# Homo sapiens Sorting nexin-27 (SNX27) (entries 1 to 251 of 755)

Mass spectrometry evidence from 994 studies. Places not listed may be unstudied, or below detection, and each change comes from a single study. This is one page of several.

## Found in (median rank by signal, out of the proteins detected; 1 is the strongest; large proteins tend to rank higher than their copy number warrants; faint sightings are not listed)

monocytes (Homo sapiens with Zika virus) [#560 of 2800 (1 study)]
Purkinje cells [#690 of 3400 (1 study)]
iPSC-derived astrocytes (Homo sapiens with JC polyomavirus) [#1100 of 7600 (1 study)]
A2780 cells [#1100 of 7300 (3 studies, 660 to 1300)]
blood neutrophils [#790 of 3500 (10 studies, middle half 670 to 950)]
HCCLM3 cells [#1100 of 5800 (1 study)]
SaOS-2 cells [#1200 of 7000 (1 study)]
microglia [#1300 of 7200 (1 study)]
OV81.2 cells [#1300 of 7200 (1 study)]
ES-2 cells [#1100 of 4800 (1 study)]
iPSC-derived microglia [#1100 of 4800 (4 studies, 790 to 1600)]
IGROV1 cells [#1100 of 5200 (1 study)]
brainstem [#1000 of 4000 (1 study)]
neutrophils [#880 of 3100 (4 studies, 740 to 980)]
PL-21 cells [#1200 of 5700 (1 study)]
differentiated neurons [#920 of 3200 (1 study)]
entorhinal cortex [#1100 of 4800 (1 study)]
CA1 region of hippocampus [#1200 of 5300 (1 study)]
iPSC-derived dopaminergic neurons [#1600 of 8800 (1 study)]
DU145 cells [#1300 of 6200 (2 studies, 1300 to 1400)]
perirhinal cortex [#1200 of 4900 (1 study)]
SK-N-BE(2) cells [#1400 of 6600 (2 studies, 1100 to 1700)]
bronchoalveolar lavage fluid [#980 of 3200 (2 studies, 550 to 1400)]
differentiated neural progenitor cells [#1300 of 5900 (1 study)]
dentate gyrus [#1200 of 4900 (1 study)]
medulloblastoma tumor [#1600 of 8300 (1 study)]
monocyte-derived macrophages [#1300 of 5000 (8 studies, middle half 1200 to 1300)]
stem cell-derived cardiomyocyte aggregates [#1100 of 4000 (1 study)]
kidney tubules [#1300 of 5000 (1 study)]
osteoblasts [#1600 of 7100 (1 study)]
peripheral blood mononuclear cells [#1400 of 5900 (5 studies, 1200 to 2600)]
double-positive cells [#1400 of 5800 (1 study)]
PSN1 cells [#1800 of 8900 (1 study)]
NCI-H929 cells [#1700 of 8500 (1 study)]
NT2 cells [#1500 of 6100 (2 studies, 1400 to 1500)]
head and neck squamous cell carcinoma tumor [#1800 of 9200 (1 study)]
hippocampal graft (Homo sapiens with Mus musculus) [#1600 of 7600 (1 study)]
MNT-1 cells [#1400 of 5800 (2 studies, 1000 to 1800)]
osteosarcoma cells [#1600 of 7100 (1 study)]
motor cortex [#1100 of 3000 (1 study)]
monocytes [#1000 of 2900 (4 studies, 490 to 1200)]
macrophages [#1200 of 3600 (2 studies, 1000 to 1300)]
retinal pigment epithelium [#1600 of 7100 (1 study)]
MFM223 and MDA-MB-231 cells [#1600 of 6900 (1 study)]
SKM-1 cells [#1500 of 6000 (1 study)]
circulating osteoprogenitor cells [#1000 of 2900 (1 study)]
sputum [#1000 of 2600 (1 study)]
neurons [#1500 of 5800 (1 study)]
OV231 cells [#1700 of 7200 (1 study)]
brain [#1300 of 4700 (5 studies, 1100 to 2100)]
intermediate monocytes [#1300 of 4100 (1 study)]
U1 cells (Homo sapiens with Human immunodeficiency virus 1) [#1600 of 6400 (1 study)]
D283 Med cells [#2000 of 9600 (1 study)]
HEK293 Flp-In cells [#1800 of 8400 (1 study)]
NT2-D1 cells [#1400 of 4800 (1 study)]
MAST109 cells [#1900 of 8700 (1 study)]
SW1463 cells [#1900 of 8600 (1 study)]
olfactory bulb [#1100 of 3000 (2 studies, 1000 to 1200)]
pancreatic neuroendocrine neoplasm [#1700 of 7000 (1 study)]
NB1 cells [#1800 of 8300 (2 studies, 1500 to 2200)]
Mast97 cells [#1900 of 8700 (1 study)]
temporal cortex [#1400 of 4800 (2 studies, 1000 to 1800)]
OPM-2 cells [#1900 of 8100 (1 study)]
KCNR cells [#1900 of 8700 (1 study)]
LS1034 cells [#1800 of 7900 (1 study)]
trophectoderm-like cells [#1900 of 8600 (1 study)]
293T cells (Homo sapiens with Severe acute respiratory syndrome coronavirus 2) [#1800 of 7600 (1 study)]
iPSC-derived macrophages [#1400 of 4500 (4 studies, 1200 to 1700)]
glomerulus [#1100 of 2900 (2 studies, 910 to 1400)]
mammary xenograft tumor (Homo sapiens with Mus musculus) [#1900 of 8100 (1 study)]
SIG-M5 cells [#1600 of 5800 (1 study)]
stem cell-derived cerebral organoids [#1600 of 5600 (1 study)]
prostate cancer cells [#2100 of 9600 (1 study)]
BT-549 cells [#1800 of 7000 (3 studies, 1300 to 2000)]
UPMD2 cells [#1200 of 3200 (1 study)]
92-1 cells [#1200 of 2900 (1 study)]
kidney cortex [#1500 of 4600 (2 studies, 1400 to 1600)]
prefrontal cortex [#2000 of 8500 (1 study)]
pancreas [#1700 of 6200 (3 studies, 1600 to 2000)]
NIH:OVCAR-3 cells [#1500 of 4900 (1 study)]
KBM-7 cells [#1900 of 7500 (1 study)]
H1299 cells [#1900 of 7300 (3 studies, 1500 to 3300)]
SKOV3-IP1 cells [#1800 of 6300 (1 study)]
kidney [#1400 of 3900 (5 studies, 1000 to 2000)]
CD34+ hematopoietic stem/progenitor cells [#1900 of 7000 (1 study)]
IMR-90 cells [#1900 of 7500 (1 study)]
A431 cells [#2000 of 7900 (3 studies, 1700 to 3500)]
cortical organoids [#1600 of 4900 (4 studies, 1300 to 1800)]
SK-N-BE(2) cells (Homo sapiens with Human alphaherpesvirus 3) [#1700 of 5600 (1 study)]
substantia nigra [#1600 of 5000 (2 studies, 1100 to 2100)]
OVSAHO cells [#1600 of 5000 (1 study)]
AC16 cells [#1800 of 6500 (2 studies, 1200 to 2400)]
OCI-AML5 cells [#1700 of 5900 (1 study)]
SU-DIPGXIII cells [#1200 of 2600 (1 study)]
Panc 10.05 cells [#1700 of 5500 (1 study)]
lung adenocarcinoma cells [#1900 of 7100 (2 studies, 1800 to 2000)]
induced pluripotent stem cells [#1900 of 7300 (17 studies, middle half 1600 to 2000)]
neuroepithelial stem cells [#1300 of 3200 (1 study)]
UPMM2 cells [#1200 of 3000 (1 study)]
SK-N-SH cells (Homo sapiens with West Nile virus) [#1300 of 3200 (1 study)]
AML cells [#1700 of 5800 (4 studies, 1500 to 2900)]
cervical squamous cell carcinoma cells [#1800 of 6300 (1 study)]
CaOV3 cells [#1600 of 5000 (1 study)]
germinal vesicle oocytes [#1800 of 6000 (1 study)]
PNT1A cells [#1700 of 5300 (1 study)]
Huh7 cells (Homo sapiens with MERS coronavirus) [#1900 of 6900 (1 study)]
colon goblet cells [#1900 of 6800 (1 study)]
SK-OV-3 cells [#1600 of 4900 (2 studies, 1300 to 1900)]
SK-N-SH cells (Homo sapiens with Japanese encephalitis virus) [#1300 of 3200 (1 study)]
JHOC-5 cells [#1900 of 6900 (2 studies, 1600 to 2200)]
Ewing sarcoma cells [#2000 of 7300 (1 study)]
PLB-985 cells [#1800 of 5900 (1 study)]
A375 cells [#1800 of 6000 (13 studies, middle half 1500 to 2100)]
kidney tubulointerstitium [#1900 of 6800 (1 study)]
skull bone marrow [#1600 of 4300 (1 study)]
LGG275 astrocytoma cells [#1700 of 5300 (1 study)]
CHP-212 cells [#1000 of 1900 (1 study)]
MCF-7 cells [#1700 of 4800 (28 studies, middle half 1300 to 2100)]
induced neurons [#2000 of 6700 (4 studies, 1000 to 2400)]
embryonic stem cells [#2000 of 7100 (6 studies, 1400 to 3700)]
T-ALL cells [#2100 of 7500 (1 study)]
VCaP cells [#1900 of 6300 (2 studies, 1500 to 2400)]
pleura [#1800 of 5500 (1 study)]
MV4-11 cells [#2000 of 7000 (4 studies, 1500 to 2300)]
glioblastoma tumor [#1400 of 3100 (1 study)]
TT cells [#2200 of 8100 (1 study)]
T24 cells [#1800 of 5700 (3 studies, 1400 to 2800)]
testis [#1800 of 5700 (1 study)]
cultured adipocytes [#1900 of 6000 (1 study)]
SH-SY5Y cells [#2100 of 7500 (12 studies, middle half 1900 to 2400)]
2-cell embryo [#1900 of 6100 (1 study)]
451Lu cells [#1500 of 4000 (1 study)]
breast [#1900 of 5900 (3 studies, 1800 to 2900)]
PEO1 cells [#1900 of 6300 (1 study)]
cerebral cortex [#1800 of 5500 (5 studies, 1500 to 2200)]
Flp-In 293 cells [#2100 of 7700 (1 study)]
Huh7 cells (Homo sapiens with SARS coronavirus) [#2000 of 6500 (1 study)]
HFFF-TERT fibroblasts (Homo sapiens with human cytomegalovirus) [#2100 of 7300 (1 study)]
cerebellum [#1500 of 3700 (5 studies, 1300 to 2000)]
SK-N-SH cells [#1400 of 3300 (1 study)]
ovarian clear cell carcinoma cells [#1900 of 6100 (1 study)]
N/TERT-1 keratinocytes [#2000 of 6900 (1 study)]
pheochromocytoma cells [#1500 of 3600 (1 study)]
pancreatic islets [#1700 of 4700 (3 studies, 1500 to 2400)]
trophoblast stem cells [#1800 of 5200 (2 studies, 1600 to 2000)]
293T cells [#1800 of 5400 (2 studies)]
liver metastasis [#2100 of 7000 (1 study)]
cancer cell lines [#2100 of 6900 (2 studies, 1300 to 2800)]
lentoid bodies [#2300 of 8700 (1 study)]
SK-N-BE(2)-C cells [#1700 of 4700 (1 study)]
transplanted colon organoids [#1700 of 4700 (1 study)]
bladder cancer cell lines [#1700 of 4900 (1 study)]
synovial membrane [#2100 of 7000 (1 study)]
DKFZ-BT40 cells [#1900 of 5600 (1 study)]
SK-MEL-28 cells [#2600 of 11000 (1 study)]
olfactory mucosa [#1400 of 3300 (1 study)]
ARPE-19 cells [#2000 of 6600 (2 studies, 1200 to 2800)]
trigeminal ganglion [#1200 of 2300 (1 study)]
NCI-H660 cells [#2400 of 9500 (1 study)]
choroid plexus organoids [#2000 of 6300 (1 study)]
THP-1 macrophages [#1900 of 5500 (6 studies, 690 to 2900)]
iPSC-derived cardiac cells [#2100 of 6800 (1 study)]
lymphoma cell lines [#2400 of 9100 (1 study)]
TIG-3 cells [#2100 of 6700 (1 study)]
HK-2 cells [#1700 of 4600 (2 studies, 630 to 2800)]
H441 cells [#2200 of 7600 (3 studies, 1600 to 2800)]
DKFZ-BT66 cells [#1900 of 5700 (1 study)]
low-density neutrophils [#1400 of 3200 (1 study)]
hippocampus [#1600 of 4200 (3 studies, 1300 to 1900)]
Mono-Mac-6 cells [#2000 of 6000 (1 study)]
H9 embryonic stem cells [#1700 of 4600 (1 study)]
RD cells [#2200 of 7700 (2 studies, 2200 to 2300)]
MM6 cells [#2000 of 5900 (1 study)]
PC-3 cells [#2000 of 6400 (9 studies, middle half 1700 to 2300)]
OECM-1 cells [#2100 of 6700 (1 study)]
HEK293 cells [#2000 of 6200 (42 studies, middle half 1700 to 2300)]
iPSC-derived midbrain dopaminergic neurons [#2100 of 6800 (2 studies, 1800 to 2400)]
SCC13 cells [#1700 of 4400 (1 study)]
EOL-1 cells [#2000 of 5900 (1 study)]
NCI-H1568 cells [#2200 of 7200 (1 study)]
aortic valve [#1600 of 3800 (1 study)]
embryoid bodies [#2200 of 7200 (1 study)]
1321N1 cells [#2700 of 11000 (1 study)]
giant cell tumor of bone cells [#2200 of 7000 (1 study)]
kidney organoids [#1700 of 4200 (1 study)]
placental villi [#1500 of 3200 (1 study)]
pancreatic tumor epithelium [#1500 of 3200 (1 study)]
HFFF2 cells [#2100 of 6700 (1 study)]
placental villi (Homo sapiens with Zika virus) [#1500 of 3200 (1 study)]
LS180 cells [#2700 of 11000 (1 study)]
monocyte-derived mature dendritic cells (Homo sapiens with Human alphaherpesvirus 1) [#1600 of 3900 (1 study)]
iPSC-derived cortical neurons [#1900 of 5500 (2 studies, 1600 to 2300)]
soleus muscle [#1800 of 4700 (2 studies, 1200 to 2400)]
MCF7 and T47D cells [#2200 of 7400 (1 study)]
A549-ACE2 cells [#2000 of 5700 (3 studies, 1700 to 2600)]
cerebral organoids [#2000 of 6100 (7 studies, 1500 to 4500)]
monocyte-derived mature dendritic cells [#1600 of 3900 (1 study)]
esophagus [#2000 of 5800 (3 studies, 1800 to 2900)]
22Rv1 cells [#2000 of 5600 (6 studies, 1100 to 2700)]
ML-2 cells [#2000 of 5800 (1 study)]
H460 cells [#2100 of 6500 (1 study)]
JJN-3 cells [#2400 of 8400 (1 study)]
metastatic tumor [#1200 of 2100 (1 study)]
LP-1 cells [#2400 of 8100 (1 study)]
A549-hACE2 cells (Homo sapiens with Severe acute respiratory syndrome coronavirus 2) [#2200 of 6700 (1 study)]
MD55A3 cells [#2300 of 7700 (1 study)]
A549-ACE2 cells (Homo sapiens with Severe acute respiratory syndrome coronavirus 2) [#2000 of 5700 (3 studies, 1600 to 2800)]
A549-hACE2 cells [#2200 of 6700 (1 study)]
MCF10A cells [#2200 of 6800 (6 studies, 1300 to 2500)]
renal proximal tubular epithelial cells [#2300 of 7500 (1 study)]
breast tumor [#1700 of 4100 (7 studies, 92 to 3000)]
pancreatic tumor [#2300 of 7600 (3 studies, 1500 to 2400)]
kidney tubular epithelial cells [#2500 of 9200 (1 study)]
mature monocyte-derived dendritic cells [#1600 of 3800 (1 study)]
telencephalic organoids [#2000 of 5900 (1 study)]
T-REx-293 cells [#2200 of 7100 (2 studies, 1800 to 2700)]
UPMM3 cells [#1500 of 3200 (1 study)]
white matter [#1600 of 3600 (3 studies, 1400 to 1800)]
iPSC-derived myoblasts [#2000 of 5700 (1 study)]
pericytes [#2200 of 6500 (1 study)]
Calu-3 cells [#2300 of 7400 (2 studies, 2100 to 2500)]
HFFF2 cells (Homo sapiens with Human betaherpesvirus 5) [#2200 of 6800 (1 study)]
COR-L24 cells [#2500 of 8500 (1 study)]
HT-29 cells [#2600 of 9100 (3 studies, 2400 to 3500)]
vertebra [#2000 of 5700 (1 study)]
induced hepatocytes [#2100 of 5900 (1 study)]
HFF-1 cells [#2300 of 7200 (2 studies, 2200 to 2400)]
pancreatic stroma [#2000 of 5300 (1 study)]
OCI-AML3 cells [#1800 of 4300 (3 studies, 1600 to 2600)]
vertebra bone marrow [#2000 of 5400 (1 study)]
monocyte-derived mature dendritic cells (Homo sapiens with Human alphaherpesvirus 2) [#1700 of 3900 (1 study)]
iPSC-derived endothelial cells [#2200 of 6700 (1 study)]
mature monocyte-derived dendritic cells (Homo sapiens with human herpesvirus 2) [#1700 of 3800 (1 study)]
THP-1 cells [#1900 of 4800 (17 studies, middle half 1300 to 2300)]
T47D cells [#2000 of 5200 (6 studies, 1000 to 3000)]
prostate tumor orthograft (Homo sapiens with Mus musculus) [#1500 of 3000 (1 study)]
NUGC-4 cells [#1300 of 2300 (1 study)]
intrahepatic cholangiocarcinoma cell lines [#1400 of 2700 (1 study)]
medulloblastoma [#2400 of 7700 (2 studies, 1600 to 3200)]
anterior lens capsule [#2000 of 5500 (1 study)]
DAOY cells [#2100 of 5900 (2 studies, 1800 to 2400)]
tumor-associated macrophages [#1900 of 4700 (2 studies, 1500 to 2200)]
LX-2 cells [#2400 of 7300 (2 studies)]
glioblastoma cells [#2300 of 6800 (4 studies, 1500 to 3400)]
metastatic pancreatic ductal adenocarcinoma tumor [#2300 of 7000 (1 study)]
HaCaT cells [#2500 of 8400 (3 studies, 2200 to 3000)]
lung tumor [#2100 of 5700 (4 studies, 1500 to 3600)]
renal proximal tubular epithelial cells (Homo sapiens with BK polyomavirus) [#2400 of 7500 (1 study)]
ovarian carcinoma [#1800 of 4400 (1 study)]
BE(2)-C cells [#2100 of 5400 (2 studies, 1800 to 2300)]
skin [#1800 of 4200 (6 studies, 1200 to 3000)]